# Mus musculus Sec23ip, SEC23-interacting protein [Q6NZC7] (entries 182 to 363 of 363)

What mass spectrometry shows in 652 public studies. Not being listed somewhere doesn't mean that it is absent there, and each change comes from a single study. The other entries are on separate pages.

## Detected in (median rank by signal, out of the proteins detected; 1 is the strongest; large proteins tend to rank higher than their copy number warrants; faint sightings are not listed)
colon  rank 1600 of 3700 (10 studies, middle half 1400 to 1800)
activated T cells  rank 1200 of 2300 (1 study)
jejunum  rank 1900 of 5400 (3 studies, 1900 to 2400)
peritoneal macrophages  rank 2100 of 6800 (1 study)
late 2-cell embryo  rank 1900 of 5200 (2 studies, 1600 to 2100)
heart left ventricle  rank 1700 of 4200 (3 studies, 1300 to 2000)
full-grown oocytes  rank 1600 of 3800 (2 studies, 1500 to 1700)
neuroblastoma tumor  rank 2400 of 8200 (2 studies, 1900 to 2800)
hematopoietic progenitor cells  rank 2100 of 6600 (1 study)
brain  rank 2000 of 5800 (31 studies, middle half 1500 to 2600)
hippocampal slice culture  rank 1100 of 1700 (1 study)
osteoclasts  rank 1500 of 3400 (1 study)
oocytes  rank 1600 of 3600 (4 studies, 760 to 2100)
cortical cultures  rank 1700 of 4200 (1 study)
retinal progenitor cells  rank 1800 of 4700 (1 study)
bone marrow neutrophils  rank 1700 of 4000 (3 studies, 1400 to 1700)
alveolar macrophages  rank 1700 of 4000 (1 study)
C2C12 myotubes  rank 1600 of 3700 (4 studies, 1300 to 2200)
mini-oocytes  rank 2100 of 6000 (1 study)
cerebral cortex  rank 2100 of 6300 (11 studies, middle half 1900 to 2300)
pancreatic cancer cells  rank 2300 of 7100 (1 study)
mesangial cells  rank 1600 of 3500 (1 study)
late 1-cell embryo  rank 1900 of 5200 (2 studies, 1800 to 2100)
lung adenocarcinoma cells  rank 2000 of 5500 (1 study)
hepatocytes  rank 2200 of 6600 (3 studies, 1300 to 2900)
CT26 cells  rank 1200 of 2100 (1 study)
MPC3 cells  rank 1400 of 2500 (1 study)
skin  rank 1400 of 2700 (3 studies, 1300 to 1900)
midbrain  rank 1900 of 5100 (1 study)
preMegE bone marrow progenitors  rank 1800 of 4200 (1 study)
cardiomyocytes  rank 2100 of 5800 (2 studies, 1200 to 3000)
lens fiber cells  rank 1300 of 2300 (1 study)
γδT17 cells  rank 2100 of 6100 (1 study)
intestinal organoids  rank 1900 of 4600 (3 studies, 1200 to 1900)
RAW264.7 cells  rank 2000 of 5300 (3 studies, 1900 to 2500)
gonadal adipose tissue  rank 2200 of 6400 (1 study)
activated CD4+ T cells  rank 1900 of 4600 (2 studies, 1800 to 2000)
abscess interface (Mus musculus with Staphylococcus aureus)  rank 1300 of 2200 (1 study)
hippocampal CA pyramidal cell layer  rank 1700 of 3800 (1 study)
Hoxb8-derived macrophages  rank 2000 of 5100 (2 studies, 1700 to 2300)
subcutaneous white adipose tissue  rank 2200 of 6100 (3 studies, 2100 to 2500)
bone marrow-derived dendritic cells (Mus musculus with Murine coronavirus)  rank 1400 of 2600 (1 study)
J774A.1 cells  rank 2200 of 5900 (1 study)
naive CD8+ T cells  rank 2000 of 4700 (2 studies, 1600 to 2300)
MEF cells  rank 2100 of 5100 (1 study)
hippocampus  rank 2000 of 4800 (31 studies, middle half 1400 to 2300)
sciatic nerve  rank 2300 of 6400 (5 studies, 980 to 3300)
kidney tubules  rank 2300 of 6100 (2 studies, 1700 to 2900)
synovial fluid cells  rank 1700 of 3100 (1 study)
pre-B cells  rank 1600 of 3000 (2 studies, 1500 to 1800)
colon (Mus musculus with Citrobacter rodentium)  rank 2000 of 4700 (1 study)
ventral tegmental area  rank 1700 of 3200 (1 study)
nucleus accumbens  rank 2200 of 5400 (1 study)
alveolar type 2 cells  rank 1800 of 3700 (1 study)
right ventricle  rank 2100 of 4900 (3 studies, 1900 to 2200)
left ventricle  rank 2100 of 4900 (4 studies, 1700 to 2600)
microglia  rank 2300 of 5600 (10 studies, middle half 1900 to 2900)
lung neutrophils  rank 1900 of 4000 (2 studies, 1400 to 2400)
olfactory bulb  rank 2200 of 5200 (2 studies, 2100 to 2300)
macrophages  rank 2300 of 5500 (2 studies, 2100 to 2500)
small intestine epithelium  rank 2000 of 4200 (2 studies)
mixed forebrain culture  rank 1800 of 3300 (1 study)
dentate gyrus  rank 1900 of 3800 (2 studies, 1700 to 2100)
blastocyst  rank 2200 of 5100 (2 studies, 2100 to 2400)
cecum  rank 2000 of 4200 (1 study)
Hoxb8 progenitor cells  rank 2200 of 4800 (1 study)
cerebral microvessels  rank 1500 of 2300 (1 study)
heart  rank 2100 of 4300 (24 studies, middle half 1900 to 2500)
Hoxb8-FL cells  rank 1600 of 2600 (1 study)
mammary tumor cells  rank 1700 of 2700 (1 study)
primary neurons  rank 3100 of 9200 (1 study)
quadriceps muscle  rank 2100 of 4200 (2 studies, 1700 to 2500)
inhibitory forebrain neurons  rank 2000 of 3800 (1 study)
induced regulatory T cells  rank 2000 of 3800 (1 study)
primary hepatocytes  rank 2300 of 4900 (2 studies, 1800 to 2900)
glomerulus  rank 2400 of 5100 (4 studies, 1600 to 2800)
CLU177 cells  rank 2100 of 4100 (1 study)
marginal zone B cells  rank 2300 of 4900 (1 study)
splenic marginal zone B cells  rank 2300 of 4900 (1 study)
aorta  rank 2200 of 4400 (3 studies, 2100 to 2200)
morula  rank 2200 of 4300 (2 studies, 2000 to 2400)
cultured hippocampal neurons  rank 2300 of 4400 (1 study)
frontal cortex  rank 2600 of 5400 (2 studies, 2200 to 2900)
forearm bone  rank 2800 of 6400 (1 study)
striatum  rank 2600 of 5700 (7 studies, 2100 to 3500)
bone marrow-derived dendritic cells  rank 1900 of 2900 (2 studies, 1600 to 2200)
muscle  rank 2100 of 3500 (1 study)
hypothalamus  rank 2800 of 6200 (6 studies, 1100 to 3200)
GT1-7 cells  rank 2200 of 3700 (1 study)
soleus muscle  rank 2500 of 4900 (4 studies, 2200 to 3400)
pelvis  rank 2900 of 6100 (1 study)
brainstem  rank 2600 of 5000 (2 studies, 1600 to 3700)
Hoxb8-derived neutrophils  rank 2400 of 3900 (1 study)
blood basophils  rank 2300 of 3700 (1 study)
fetal liver HSPCs  rank 2300 of 3800 (1 study)
skeletal muscle  rank 2300 of 3800 (9 studies, middle half 1700 to 2500)
spinal cord  rank 2300 of 3500 (3 studies, 1800 to 3000)
femur  rank 3000 of 6200 (1 study)
muscle-tendon junction  rank 2300 of 3400 (1 study)
circle of Willis  rank 2600 of 4000 (1 study)
E0771 cells  rank 3200 of 6000 (1 study)
splenic red pulp macrophages  rank 3400 of 6400 (1 study)
calvaria  rank 3000 of 4600 (1 study)
cortical GFP-negative cells  rank 3200 of 4700 (1 study)

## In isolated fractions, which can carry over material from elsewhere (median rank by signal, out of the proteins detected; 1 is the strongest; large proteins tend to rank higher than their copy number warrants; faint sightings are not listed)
primary myoblasts, cytoplasm  rank 460 of 3800 (1 study)
Engelbreth-Holm-Swarm sarcoma, extracellular matrix  rank 340 of 1600 (1 study)
hippocampus, cytosol  rank 790 of 7800 (1 study)
cerebral cortex, cytosol  rank 830 of 8200 (1 study)
B16-F10 cells, extracellular vesicles  rank 340 of 1300 (1 study)
testis, 80S ribosomes  rank 340 of 1300 (1 study)
bone marrow-derived dendritic cells, phagosomes  rank 460 of 2300 (1 study)
MH-S cells, extracellular vesicles  rank 680 of 4300 (1 study)
embryonic fibroblasts, membranes  rank 740 of 3700 (1 study)
heart left ventricle, soluble fraction  rank 790 of 3800 (1 study)
bone marrow, cytoplasm  rank 1100 of 7300 (1 study)
C2C12 cells, cytoplasm  rank 1100 of 6900 (1 study)
liver, post-nuclear supernatant  rank 910 of 3800 (1 study)
heart, decellularized extracellular matrix  rank 760 of 2600 (1 study)
GT1-7 cells, mitochondria  rank 1000 of 3400 (1 study)
heart, membranes  rank 1200 of 4900 (1 study)
liver, cytoplasm  rank 1400 of 6600 (1 study)
small intestinal epithelial cells, cytosol  rank 1300 of 4900 (1 study)
stem cells, chromatin  rank 1300 of 4600 (1 study)
gonadal white adipocytes, culture medium  rank 1700 of 6900 (1 study)
brain microvessels, microvascular fragments  rank 2100 of 9100 (1 study)
bone marrow, membranes  rank 2200 of 8900 (1 study)
hippocampus, synaptosomes  rank 2400 of 8100 (1 study)

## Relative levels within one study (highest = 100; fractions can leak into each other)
right atrium 100, left atrium 90, left ventricle 53, right ventricle 46
cultured microglia 100, BV-2 cells 100, microglia 47
stomach 100, large intestine 98, lung 94, spleen 91, down to heart 48
paw skin 100, dorsal root ganglion 66, sciatic nerve 34, dorsal spinal cord 33
fractions of neural stem cells: cytosol 100, whole 85, nucleus 20
fractions of 4T1 cells: 2800 g pellet 100, large extracellular vesicles 75, small extracellular vesicles 48, blebbisomes 35, down to motile vesicles 6

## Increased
angiotensin II infusion vs saline [aorta segments of adult male Ldlr-/- mice]: 2.5x (n=48)
C. rodentium-attached vs non-attached cells, wild-type infection at 6 dpi [EpCAM+ colonic epithelial cells sorted from distal colon of C57BL/6 mice]: 1.3x (n=3)
ZNG1 mutant vs wild type, both with Beng50 [cultured mouse cells with mutant ZNG1 vs cultured mouse cells with wild-type ZNG1]: 1.5x (n=4)
medium from Atg7 knockout adipocytes vs medium from wild type adipocytes, both on high-fat diet [medium conditioned for 24 h by gonadal white adipose tissue adipocytes from high-fat-diet-fed mice]: 1.8x (n=4)
unilateral ureteral obstruction vs sham operation [kidney of adult mice]: 1.7x (n=5)
ethanol vs untreated, in wild-type cells [mouse kidney medullary (KM) cells]: 1.6x (n=3)
Apc/Smad4 intestinal cancer cachexia vs wild-type littermates, females [liver of C57BL/6N-background mice]: 1.3x (n=2)
SEKI melanoma xenograft cachexia vs tumour-free controls, females [liver of BALB/c nude mice]: 1.4x (n=2)
hepatocyte Tsc1 knockout with RagA GTP vs wild type [livers of adult female mice after 24 h fasting]: 1.4x (n=4)
hepatocyte-specific Atg7 knockout vs control [cytoplasmic fraction of livers from 3-month-old C57BL/6 mice]: 1.5x
APP NL-G-F knock-in vs wild type, 6 months old [CD11b-positive microglia isolated from cerebrum of mice]: 1.5x (n=3)
APP NL-G-F knock-in vs wild type, 12 months old [CD11b-positive microglia isolated from cerebrum of mice]: 1.5x (n=3)
24 h 2D culture of primary hepatocytes vs whole liver [primary hepatocytes isolated from liver of adult male C57BL/6NTac mice and 2D-cultured vs liver of adult male C57BL/6NTac mice]: 1.8x (n=8)
Maea conditional knockout (Vav1-Cre) vs wild type [sorted blood reticulocytes of mice]: 1.4x (n=2)

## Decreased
DSS colitis day 80 vs healthy [decellularized extracellular matrix of colon from mice]: 1.6x (n=5)
wild-type C. rodentium-attached cells (6 dpi) vs uninfected [EpCAM+ colonic epithelial cells sorted from distal colon of C57BL/6 mice]: 1.5x (n=3)
CRM12 C. rodentium-attached cells (6 dpi) vs uninfected [EpCAM+ colonic epithelial cells sorted from distal colon of C57BL/6 mice]: 1.9x (n=3)
p62 T352A knock-in vs p62 wild type, both with hepatocyte Atg7 knockout [cytoplasmic fraction of livers from 3-month-old C57BL/6 mice]: 1.5x
4F mini-oocytes (day 21) vs in vivo fully grown oocytes [oocyte-like cells (mini-oocytes) induced in culture from mouse embryonic stem cells vs fully grown oocytes collected from ovaries of mice]: 1.5x (n=3)

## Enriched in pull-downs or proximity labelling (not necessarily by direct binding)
TBK1 pull-down vs GFP alone [affinity pull-downs from cultured mouse cells]: 2.1x (n=8)
hydroxylamine-treated vs no-hydroxylamine control, untreated cells [acyl-biotin exchange pull-downs from immortalized mouse bone marrow-derived macrophages]: 2.5x (n=3)
BirA*-TRIP6 proximity labelling vs BirA* alone [streptavidin pull-downs of biotinylated proteins from mouse im-PSC-C2 pancreatic fibroblasts]: quantified only in TRIP6 bait (n=3)
Anxa1-Cre APEX2 pull-down vs Cre-negative control, Lrrk2 G2019S vehicle [streptavidin pull-downs of APEX2-biotinylated proteins from the substantia nigra pars compacta of adult mice with Anxa1-Cre-targeted dopamine neurons]: quantified only in G2019S vehicle (n=3)

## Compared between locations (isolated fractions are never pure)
MoVes vs small EVs [extracellular vesicles from mouse 4T1 breast cancer cells]: 6.2x lower (n=3)
MoVes vs large EVs [extracellular vesicles from mouse 4T1 breast cancer cells]: 13x lower (n=3)
dentate gyrus granule cells vs CA pyramidal cells [Mus musculus]: 2x higher (n=2)
distal vs proximal colon epithelium [Mus musculus]: 2.9x lower (n=4)
dorsal spinal cord vs dorsal root ganglia [Mus musculus]: 2x lower (n=6)
kidney vs brain [Mus musculus]: 1.4x higher (n=2)
left atrium vs left ventricle [heart tissue of mice]: 1.7x higher (n=3)
liver vs brain [Mus musculus]: 1.6x higher (n=2)
liver vs brain [Mus musculus]: 1.3x higher (n=2)
nucleus vs whole cell input [mouse neural stem cells]: 4.2x lower (n=4)
nucleus vs cytosol [mouse neural stem cells]: 5.1x lower (n=4)
right atrium vs right ventricle [heart tissue of mice]: 2.1x higher (n=3)
TIS vs parental cell lysate [Mus musculus T-cell blasts]: 1.6x lower (n=3)
exosomes vs parental cell lysate [Mus musculus T-cell blasts]: 15x lower (n=3)
tendon vs central muscle [soleus muscle of mice, dissected into parts]: 2.2x higher (n=4)
tendon vs muscle-tendon junction [soleus muscle of mice, dissected into parts]: 2x higher (n=4)

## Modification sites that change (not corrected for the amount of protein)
S600 phosphorylation (Q6NZC7): EPO vs untreated, wild-type JAK2 [mouse Ba/F3 pro-B cells expressing JAK2]: 2.7x higher (n=4)
S600 phosphorylation (Q6NZC7): quizartinib (24 h) vs untreated [mouse Ba/F3 cells expressing FLT3-ITD with the insertion in the juxtamembrane domain]: 2.2x lower (n=4)
S600 phosphorylation (Q6NZC7): quizartinib (24 h) vs untreated [mouse Ba/F3 cells expressing FLT3-ITD with the insertion in the tyrosine kinase domain]: 2.7x lower (n=4)
S600 phosphorylation (Q6NZC7): pilocarpine-induced status epilepticus vs mock treatment, both 4 h after, diazepam given to both [hippocampus of adult male C57BL/6N mice]: 1.4x higher (n=4)
S735 phosphorylation (Q6NZC7): JAK2 V617F vs wild-type JAK2, both untreated [mouse Ba/F3 pro-B cells expressing JAK2]: 1.7x lower (n=4)
S735 phosphorylation (Q6NZC7): HBSS starvation (1 h) vs fed DMEM, in ULK1-re-expressing cells [ULK1/ULK2 double knockout mouse embryonic fibroblasts]: 2x higher (n=5)
S735 phosphorylation (Q6NZC7): pilocarpine-induced status epilepticus vs mock treatment, both 4 h after, diazepam given to both [hippocampus of adult male C57BL/6N mice]: 1.4x higher (n=4)
S737 phosphorylation (Q6NZC7): pilocarpine-induced status epilepticus vs mock treatment, both 4 h after, diazepam given to both [hippocampus of adult male C57BL/6N mice]: 1.3x higher (n=4)
S740 phosphorylation (Q6NZC7): human ULK1 re-expression vs vector control, both starved in HBSS [ULK1/ULK2 double knockout mouse embryonic fibroblasts]: 6.8x higher (n=5)
S748 phosphorylation (Q6NZC7): Ybx1 shRNA knockdown vs non-targeting shRNA [mouse Ba/F3 pro-B cells expressing JAK2 V617F]: 2.1x lower (n=4)